Title: Carbon starvation versus carbon-replete control in atg7 Arabidopsis thaliana plants (1 to 219 of 1758)

Whole Arabidopsis thaliana plants lacking ATG7 were compared under carbon starvation and carbon-replete control conditions. ATG7 is required to lipidate ATG8, so these plants cannot carry out autophagy, a key route for recycling cellular material when sugar runs short. The comparison shows how the plant proteome responds to carbon limitation when autophagy is blocked.

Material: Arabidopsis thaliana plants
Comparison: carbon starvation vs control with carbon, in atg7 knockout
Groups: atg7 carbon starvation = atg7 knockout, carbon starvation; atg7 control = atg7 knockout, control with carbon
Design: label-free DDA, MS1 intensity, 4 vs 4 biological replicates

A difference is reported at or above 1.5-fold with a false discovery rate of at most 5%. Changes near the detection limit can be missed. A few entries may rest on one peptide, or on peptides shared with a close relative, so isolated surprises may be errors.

Of 4798 proteins tested, 637 were higher and 1121 lower in “atg7 carbon starvation” than in “atg7 control”.

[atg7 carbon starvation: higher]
Methionine gamma-lyase (MGL) [220-fold]
Beta-galactosidase 4 (BGAL4) [210-fold]
glyoxylase I 7 (At1g80160) [110-fold]
Putative glutamine amidotransferase GAT1_2.1 (GAT1_2.1) [95-fold]
2-oxoisovalerate dehydrogenase subunit beta 2, mitochondrial (DIN4) [88-fold]
Uncharacterized protein At2g27730, mitochondrial (At2g27730) [72-fold]
Nitrilase 2 (NIT2) [67-fold]
Probable aminotransferase TAT2 (At5g53970) [57-fold]
Xyloglucan endotransglucosylase/hydrolase protein 22 (XTH22) [52-fold]
Sugar transport protein 1 (STP1) [49-fold]
Protein MEI2-like 2 (ML2) [47-fold]
Vacuolar sorting protein 18 (VPS18) [44-fold]
Autophagy-related protein 8h (ATG8H) [43-fold]
Branched-chain-amino-acid aminotransferase 2, chloroplastic (BCAT2) [39-fold]
Probable thiol methyltransferase 1 (HOL2) [30-fold]
Blue copper protein (BCB) [29-fold]
Beta-galactosidase 1 (BGAL1) [26-fold]
Superoxide dismutase [Mn] 2, mitochondrial (MSD2) [26-fold]
Glyoxylase I 4 (GLYI4) [25-fold]
Acyl-CoA-binding domain-containing protein 3 (ACBP3) [23-fold]
HYPOXIA RESPONSE UNKNOWN PROTEIN 26 (At3g10020) [23-fold]
Homogentisate 1,2-dioxygenase (HGO) [22-fold]
Methylcrotonoyl-CoA carboxylase subunit alpha, mitochondrial (MCCA) [21-fold]
Beta-galactosidase 2 (BGAL2) [21-fold]
Ferritin-2, chloroplastic (FER2) [18-fold]
Asparagine synthetase [glutamine-hydrolyzing] 1 (ASN1) [18-fold]
Rhodanese-like domain-containing protein 15, chloroplastic (STR15) [17-fold]
Xyloglucan endotransglucosylase/hydrolase protein 24 (XTH24) [17-fold]
Alpha/beta-Hydrolases superfamily protein (At5g18630) [16-fold]
Low-specificity L-threonine aldolase 1 (THA1) [15-fold]
1-aminocyclopropane-1-carboxylate oxidase 3 (At1g12010) [15-fold]
Probable carboxylesterase 7 (CXE7) [15-fold]
Thiohydroximate-O-sulfate sulfur/sulfate-lyase (nitrile-forming) NSP5 (NSP5) [15-fold]
Probable alpha,alpha-trehalose-phosphate synthase [UDP-forming] 11 (TPS11) [14-fold]
Probable alpha,alpha-trehalose-phosphate synthase [UDP-forming] 8 (TPS8) [13-fold]
Protein KINASE OF THE OUTER CHLOROPLAST MEMBRANE 1 (KOC1) [12-fold]
Probable peroxygenase 3 (PXG3) [12-fold]
Isovaleryl-CoA dehydrogenase, mitochondrial (IVD) [12-fold]
2-oxoadipate dioxygenase/decarboxylase, chloroplastic (At1g07040) [12-fold]
Beta-glucosidase 46 (BGLU46) [12-fold]
2-oxoisovalerate dehydrogenase subunit alpha 1, mitochondrial (At1g21400) [12-fold]
Autophagy-related protein 8b (ATG8B) [11-fold]
Probable galactinol--sucrose galactosyltransferase 6 (RFS6) [11-fold]
Probable fructokinase-4 (At3g59480) [10-fold]
At4g32870 (At4g32870) [10-fold]
Expansin-like A1 (EXLA1) [10-fold]
Alpha-aminoadipic semialdehyde synthase (LKR/SDH) [9.7-fold]
Metacaspase-9 (AMC9) [9.2-fold]
Probable galactinol--sucrose galactosyltransferase 2 (RFS2) [9-fold]
Electron transfer flavoprotein-ubiquinone oxidoreductase, mitochondrial (ETFQO) [9-fold]
Lipoamide acyltransferase component of branched-chain alpha-keto acid dehydrogenase complex, mitochondrial (BCE2) [9-fold]
Alpha-L-arabinofuranosidase 1 (ASD1) [8.6-fold]
HXXXD-type acyl-transferase family protein (At5g07080) [8.5-fold]
Alanine--glyoxylate aminotransferase 2 homolog 2, mitochondrial (AGT3) [8.2-fold]
5'-3' exoribonuclease 4 (XRN4) [7.7-fold]
Probable pectinesterase/pectinesterase inhibitor 17 (PME17) [7.7-fold]
Aluminum induced protein with YGL and LRDR motifs (At3g15450) [7.7-fold]
Beta-D-xylosidase 1 (BXL1) [7.7-fold]
Homocysteine S-methyltransferase 3 (HMT3) [7.6-fold]
Extradiol ring-cleavage dioxygenase (LIGB) [7.4-fold]
Kunitz trypsin inhibitor 4 (KTI4) [7.1-fold]
Geranylgeranyl transferase type-1 subunit beta (GGB) [7-fold]

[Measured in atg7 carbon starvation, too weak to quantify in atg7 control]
Beta-glucosidase 30 (BGLU30) [4/4 replicates]
Glutathione S-transferase F3 (GSTF3) [4/4 replicates]
Glycerophosphodiester phosphodiesterase GDPD2 (GDPD2) [4/4 replicates]
Germin-like protein subfamily 2 member 4 (GLP10) [4/4 replicates]
RING/U-box superfamily protein (At1g14180) [4/4 replicates]
Probable glucuronokinase 2 (GLCAK2) [4/4 replicates]
Pectin acetylesterase 5 (PAE5) [4/4 replicates]
Peroxidase 47 (PER47) [4/4 replicates]
AT4g27310/M4I22_120 (At1g13990) [4/4 replicates]
MD-2-related lipid-recognition domain-containing protein (At5g23840) [4/4 replicates]
NAD(P)-binding Rossmann-fold superfamily protein (At4g00560) [4/4 replicates]
Cinnamyl alcohol dehydrogenase 8 (CAD8) [4/4 replicates]
Lecithin-cholesterol acyltransferase-like 4 (LCAT4) [4/4 replicates]
U-box domain-containing protein 4 (PUB4) [4/4 replicates]
Delta-1-pyrroline-5-carboxylate synthase A (P5CSA) [4/4 replicates]
Protein STRICTOSIDINE SYNTHASE-LIKE 3 (SSL3) [4/4 replicates]
Autophagy-related protein 101 (ATG101) [4/4 replicates]
Carlactonoate CLA methyltransferase (CLAMT) [4/4 replicates]
Uncharacterized protein At2g38790 (At2g38790) [4/4 replicates]
Probable S-adenosylmethionine-dependent methyltransferase At5g38100 (At5g38100) [4/4 replicates]
Probable acyl-activating enzyme 6 (AAE6) [4/4 replicates]
E3 ubiquitin-protein ligase PUB24 (PUB24) [4/4 replicates]
Uncharacterized protein (At5g38200) [4/4 replicates]
Thiol-disulfide oxidoreductase LTO1 (LTO1) [4/4 replicates]
Alpha/beta-Hydrolases superfamily protein (At4g15955) [4/4 replicates]
Gamma carbonic anhydrase-like 2, mitochondrial (GAMMACAL2) [4/4 replicates]
Transmembrane emp24 domain-containing protein p24delta5 (At1g21900) [4/4 replicates]
G-protein coupled receptor (At4g36440) [4/4 replicates]
Probable chlorophyll(ide) b reductase NYC1, chloroplastic (NYC1) [4/4 replicates]
Histone H3.3 (HTR4) [4/4 replicates]
Aspartic proteinase Asp1 (At1g77480) [4/4 replicates]
dCTP pyrophosphatase 1 (At3g25400) [4/4 replicates]

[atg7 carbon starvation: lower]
Uncharacterized protein (At1g36320) [120-fold]
Stearoyl-[acyl-carrier-protein] 9-desaturase 6, chloroplastic (S-ACP-DES6) [96-fold]
5'-adenylylsulfate reductase 1, chloroplastic (APR1) [77-fold]
Sucrose transport protein SUC1 (SUC1) [73-fold]
Pyruvate, phosphate dikinase regulatory protein 1, chloroplastic (RP1) [69-fold]
Uridylate kinase PUMPKIN, chloroplastic (PUMPKIN) [61-fold]
La-related protein 1C (LARP1C) [60-fold]
Protein ECERIFERUM 26 (CER26) [59-fold]
Magnesium protoporphyrin IX methyltransferase, chloroplastic (CHLM) [55-fold]
Chalcone synthase (CHS) [52-fold]
Probable methyltransferase PMT20 (At1g31850) [49-fold]
Subtilisin-like protease SBT1.8 (SBT1.8) [45-fold]
Probable inositol 3-phosphate synthase isozyme 3 (IPS3) [37-fold]
Fe-S cluster assembly factor HCF101, chloroplastic (HCF101) [36-fold]
Late embryogenesis abundant protein-related / LEA protein-like protein (At3g19430) [35-fold]
CDK5RAP1-like protein (At4g36390) [35-fold]
Peptide methionine sulfoxide reductase B9 (MSRB9) [29-fold]
Chorismate mutase 1, chloroplastic (CM1) [28-fold]
Serine decarboxylase (SDC) [27-fold]
PsbP domain-containing protein 1, chloroplastic (PPD1) [26-fold]
Phenylalanine ammonia-lyase 1 (PAL1) [24-fold]
Aspartokinase 2, chloroplastic (AK2) [23-fold]
Thiamine thiazole synthase, chloroplastic (THI1) [23-fold]
Probable plastid-lipid-associated protein 8, chloroplastic (PAP8) [21-fold]
Uncharacterized protein At4g02480 (At4g02480) [20-fold]
AT-hook motif nuclear-localized protein 29 (AHL29) [19-fold]
embryo defective 2738 (At3g12080) [19-fold]
Stromal processing peptidase, chloroplastic (SPP) [19-fold]
Cell division cycle 5-like protein (CDC5) [19-fold]
Putative elongation factor TypA-like SVR3, chloroplastic (SVR3) [19-fold]
YTH domain-containing protein ECT3 (ECT3) [19-fold]
DEAD-box ATP-dependent RNA helicase 3, chloroplastic (RH3) [18-fold]
Protein IQ-DOMAIN 32 (IQD32) [18-fold]
(thale cress) hypothetical protein (At3g53980) [17-fold]
Nitrate reductase [NADH] 1 (NIA1) [17-fold]
G-type lectin S-receptor-like serine/threonine-protein kinase At1g11330 (At1g11330) [16-fold]
Phosphoethanolamine N-methyltransferase 3 (NMT3) [16-fold]
Methylthioalkylmalate synthase 1, chloroplastic (MAM1) [16-fold]
Protein POST-ILLUMINATION CHLOROPHYLL FLUORESCENCE INCREASE, chloroplastic (PIFI) [15-fold]
AT3g25150/MJL12_9 (At3g25150) [14-fold]
DNA-directed RNA polymerase subunit beta' (rpoC1) [14-fold]
Ribonucleoside-diphosphate reductase small chain C (TSO2) [14-fold]
MLO-like protein 2 (MLO2) [13-fold]
Myosin-1 (VIII-1) [13-fold]
Magnesium-chelatase subunit ChlH, chloroplastic (CHLH) [13-fold]
AT5G54370.1 [12-fold]
Agmatine deiminase (AIH) [12-fold]
Probable pectinesterase/pectinesterase inhibitor 51 (PME51) [12-fold]
ALA-interacting subunit 3 (ALIS3) [12-fold]
Arogenate dehydratase/prephenate dehydratase 1, chloroplastic (ADT1) [12-fold]
RING-type E3 ubiquitin transferase (At2g07020) [12-fold]
Dihomomethionine N-hydroxylase (CYP79F1) [11-fold]
Protein KINESIN LIGHT CHAIN-RELATED 1 (KLCR1) [11-fold]
2-isopropylmalate synthase 2, chloroplastic (IPMS2) [11-fold]
Uncharacterized protein At3g49140 (At3g49140) [11-fold]
1-deoxy-D-xylulose-5-phosphate synthase, chloroplastic (DXS) [11-fold]
Glycine-rich RNA-binding protein 4, mitochondrial (RBG4) [11-fold]
PLASTID TRANSCRIPTIONALLY ACTIVE protein 6, chloroplastic (PTAC6) [10-fold]
Probable nucleolar protein 5-2 (NOP5-2) [10-fold]
1-aminocyclopropane-1-carboxylate oxidase 5 (At1g77330) [10-fold]
At1g64850/F13O11_15 (At1g64850) [9.8-fold]
Photosystem II reaction center protein L (psbL) [9.8-fold]

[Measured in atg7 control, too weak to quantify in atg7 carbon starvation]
5'-adenylylsulfate reductase 2, chloroplastic (APR2) [4/4 replicates]
Photosystem II 10 kDa polypeptide, chloroplastic (PSBR) [4/4 replicates]
AT3G13740.3 [4/4 replicates]
Peroxidase 42 (PER42) [4/4 replicates]
ATP-dependent protease La (LON) domain protein (At1g75460) [4/4 replicates]
ACCLIMATION OF PHOTOSYNTHESIS TO ENVIRONMENT (At5g38660) [4/4 replicates]
AT1G70490.2 [4/4 replicates]
Uncharacterized protein (At1g30880) [4/4 replicates]
Cellulose synthase A catalytic subunit 1 [UDP-forming] (CESA1) [4/4 replicates]
R3H domain protein (At1g03250) [4/4 replicates]
Protein NUCLEAR FUSION DEFECTIVE 2 (NFD2) [4/4 replicates]
Probable ribosome biogenesis protein RLP24 (RPL24C) [4/4 replicates]
Protein LUTEIN DEFICIENT 5, chloroplastic (CYP97A3) [4/4 replicates]
Pseudouridine synthase family protein (At3g04820) [4/4 replicates]
Feruloyl CoA ortho-hydroxylase 1 (F6'H1) [4/4 replicates]
At3g16760 (At3g16760) [4/4 replicates]
Vacuolar cation/proton exchanger 1 (CAX1) [4/4 replicates]
3-ketoacyl-CoA synthase 10 (FDH) [4/4 replicates]
Pentatricopeptide repeat-containing protein At3g53700, chloroplastic (MEE40) [4/4 replicates]
Polygalacturonase Clade F 9 (At3g61490) [4/4 replicates]
At5g38020 (At5g38020) [4/4 replicates]
Glucose-inhibited division family A protein (At2g13440) [4/4 replicates]
Glutamyl-tRNA reductase 1, chloroplastic (HEMA1) [4/4 replicates]
Ribonuclease 2 (RNS2) [4/4 replicates]
Protein TAB2 homolog, chloroplastic (ATAB2) [4/4 replicates]
Thylakoid ADP,ATP carrier protein, chloroplastic (TAAC) [4/4 replicates]
Uncharacterized protein At4g37920 (At4g37920) [4/4 replicates]
Uncharacterized protein (At4g24175) [4/4 replicates]
Pentatricopeptide repeat-containing protein At1g19720 (DYW7) [4/4 replicates]
Transcriptional elongation regulator MINIYO (IYO) [4/4 replicates]
Bidirectional sugar transporter SWEET11 (SWEET11) [4/4 replicates]
Receptor-like protein kinase FERONIA (FER) [4/4 replicates]
At3g13230 (At3g13230) [4/4 replicates]
Cysteine-rich repeat secretory protein 55 (CRRSP55) [4/4 replicates]
5'-adenylylsulfate reductase 3, chloroplastic (APR3) [4/4 replicates]
Glycine-rich protein 3 (GRP3) [4/4 replicates]
Ubiquitin-conjugating enzyme E2 19 (UBC19) [4/4 replicates]
Ac-like transposase (At2g06500) [4/4 replicates]
Peptidyl-prolyl cis-trans isomerase FKBP53 (FKBP53) [4/4 replicates]
Glutamyl-tRNA reductase-binding protein, chloroplastic (GLUTRBP) [4/4 replicates]
Probable methyltransferase PMT1 (At3g23300) [4/4 replicates]
CRM-domain containing factor CFM2, chloroplastic (CFM2) [4/4 replicates]
Thermospermine synthase ACAULIS5 (ACL5) [4/4 replicates]
24-methylenesterol C-methyltransferase 3 (SMT3) [4/4 replicates]
Uncharacterized oxidoreductase At1g06690, chloroplastic (At1g06690) [4/4 replicates]
Callose synthase 12 (CALS12) [4/4 replicates]
Auxin efflux carrier component 3 (PIN3) [4/4 replicates]
T1N6.14 protein (At1g01730) [4/4 replicates]
Ubiquitin carboxyl-terminal hydrolase 8 (UBP8) [4/4 replicates]
Sphinganine C4-monooxygenase 1 (SBH1) [4/4 replicates]
4-coumarate--CoA ligase-like 2 (4CLL2) [4/4 replicates]
Putative ripening-related protein-like (At5g59480) [4/4 replicates]
Phototropin-2 (PHOT2) [4/4 replicates]
malectin-like domain (MLD)- and leucine-rich repeat (LRR)-containing protein 1 (AT1G25570.1) [4/4 replicates]
Dynamin-like protein ARC5 (ARC5) [4/4 replicates]
Vesicle-associated membrane protein 711 (VAMP711) [4/4 replicates]
Subtilisin-like protease SBT1.6 (SBT1.6) [4/4 replicates]
Thioredoxin-like protein HCF164, chloroplastic (HCF164) [4/4 replicates]
Lon domain-containing protein 1 (AT1G19740.1) [4/4 replicates]
Haloacid dehalogenase-like hydrolase (HAD) superfamily protein (At3g10970) [4/4 replicates]
Actin-depolymerizing factor 8 (ADF8) [4/4 replicates]
Ubiquitin fusion degradation UFD1 family protein (At4g15420) [4/4 replicates]
XPO1-Interacting WD40 protein 1 (At1g15470) [4/4 replicates]

Dark-inducible and amino-acid-catabolic enzymes rise strongly, including DIN4, BCAT2, MCCA, homogentisate dioxygenase and asparagine synthetase ASN1; the catabolic enzymes let starved plants burn branched-chain and aromatic amino acids as alternative respiratory substrates. Plastid biosynthetic enzymes fall, such as the chlorophyll-pathway enzyme CHLM and the sulfate-assimilation enzyme APR1, and APR2 and APR3 were not detected under starvation. Because autophagy is blocked, this response may differ from that of wild-type plants.